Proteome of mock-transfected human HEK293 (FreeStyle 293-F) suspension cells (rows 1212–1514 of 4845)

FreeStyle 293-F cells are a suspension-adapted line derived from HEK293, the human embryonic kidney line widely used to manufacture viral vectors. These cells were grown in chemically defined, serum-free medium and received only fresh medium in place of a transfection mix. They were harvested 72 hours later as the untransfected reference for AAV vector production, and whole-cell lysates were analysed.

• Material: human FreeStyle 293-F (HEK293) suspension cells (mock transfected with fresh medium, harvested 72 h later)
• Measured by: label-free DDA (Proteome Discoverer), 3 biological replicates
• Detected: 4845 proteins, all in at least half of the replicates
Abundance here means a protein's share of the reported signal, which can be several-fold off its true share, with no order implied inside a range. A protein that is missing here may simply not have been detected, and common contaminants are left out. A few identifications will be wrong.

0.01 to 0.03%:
• A0A096LPI6, Utp12 domain-containing protein
• AARS2
• ABCD3
• ACAA2
• ACADM
• ACOT13
• ACTL6A
• ACYP1
• ADD1
• ADI1
• ADRM1
• AK4
• AKAP12
• AMPD2
• ANKRD17
• ARMC8
• ATP1B3
• ATP2B4
• ATP5MK
• ATP6V0D1
• BAG3
• BTF3L4
• CAB39
• CAMK2D
• CAPZA2
• CARM1
• CARS1
• CASK
• CBS
• CBX3
• CCDC47
• CD2AP
• CDK4
• CHCHD3
• CHERP
• CHMP4B
• CHMP5
• CHPF
• CLIP1
• CLPP
• CLPTM1
• CMTR1
• COLGALT1
• COPS5
• CORO1B
• CPNE1
• CSK
• CSNK2A2
• CSTF3
• CTNNBL1
• DDX20
• DDX23
• DDX50
• DHCR7
• DIABLO
• DUT
• EBNA1BP2
• ECI1
• EDC3
• EEF1E1
• EMC1
• ENSA
• EPB41L3
• EXOSC10
• FAH
• FAM120A
• FAM136A
• FAM50A
• FAT1
• FKBP8
• FLNC
• FLOT2
• FRAS1
• FUCA2
• FXR2
• GAA
• GALNT2
• GGCT
• GIGYF2
• GNL1
• GNL3
• GORASP2
• GPKOW
• GRSF1
• GRWD1
• GSN
• GSTK1
• GSTM2
• GTF3C1
• HBS1L
• HDDC2
• HDGFL2
• HNRNPH3
• HOOK3
• HSPBP1
• IDE
• ISOC1
• ISYNA1
• JPT1
• KIF1A
• KIFBP
• LMF2
• LPCAT1
• LYAR
• MAD2L1
• MAP7
• MAZ
• MCCC2
• MCTS1
• ME1
• MESD
• MMAB
• MMS19
• MRI1
• MRPL22
• MRPL37
• MRPL39
• MRPS22
• MRPS27
• MRTO4
• MST4
• MTA1
• MYO1B
• NAPA
• NCAPG
• NDUFA13
• NDUFA7
• NDUFAB1
• NDUFS6
• NECAP2
• NEDD8
• NFS1
• NHERF1
• NID1
• NOC2L
• NOP56
• NSDHL
• NUCB1
• NUP107
• NUP133
• NUP160
• NUP214
• NUP50
• OGA
• P4HA1
• PACSIN2
• PAIP1
• PCYOX1
• PDCD4
• PDCD6
• PFDN1
• PHF6
• PHPT1
• PLCG1
• PLOD2
• PLOD3
• POGLUT3
• POLD1
• POLDIP2
• POLDIP3
• PPM1F
• PPME1
• PTPN1
• PUM1
• PYGB
• QPRT
• RABGGTA
• RBM17
• REEP5
• RNPS1
• RPRD1A
• RPS6KA3
• RRP12
• RTN3
• SART1
• SEC23IP
• SERPINB6
• SF3A2
• SKIC2
• SKIC8
• SLC16A1
• SLC3A2
• SMARCA4
• SMNDC1
• SMU1
• SNRNP40
• SNRPB
• SNRPD1
• SNX5
• SOD2
• SON
• SORD
• SPCS2
• SRP14
• SSR4
• STAT3
• TACC3
• TACO1
• TBC1D4
• TECR
• TIMM13
• TIMM23
• TMEM43
• TNIK
• TRA2B
• TWF1
• TXNDC17
• UBA3
• UCHL5
• UQCRB
• UQCRQ
• VPS26A
• WDHD1
• WDR12
• WDR3
• YLPM1
• ZFR
• ZRANB2

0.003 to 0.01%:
• AFG3L2
• AK1
• ALDH16A1
• AP2A2
• AS3MT
• ATP5F1D
• BAX
• BCAT2
• BLMH
• BYSL
• CLPB
• CMAS
• COPZ1
• COX6C
• CPVL
• CRKL
• CSTB
• CZIB
• DAD1
• DDX47
• DPM1
• DSP
• ECI2
• EIF1
• EIF4G3
• ERP44
• GLA
• GRIPAP1
• GTPBP1
• GTPBP4
• HECTD1
• HEXA
• HMBS
• HSDL2
• IK
• IRGQ
• KIF11
• LUC7L3
• MAPK3
• MRPL38
• MRPL46
• MRPS15
• MYG1
• NDUFAF2
• NDUFS5
• NTPCR
• PABPN1
• PBDC1
• PDXDC1
• PNPO
• POLD2
• POLR2B
• PPIE
• PPP1CB
• PPP1R7
• PPP6C
• PTCD3
• PTGFRN
• RAB3GAP1
• RBM3
• RIC8A
• RIF1
• RTCA
• SAMM50
• SF3B6
• SNX12
• SRSF5
• SSR1
• STT3B
• SURF4
• TBL2
• THOC2
• THUMPD1
• TMA7
• TMED9
• TRAPPC3
• TRIR
• UBQLN4
• UFD1
• USP39
• WBP11
• XRCC1
• XYLB
• ZC3H7B
• ZNF512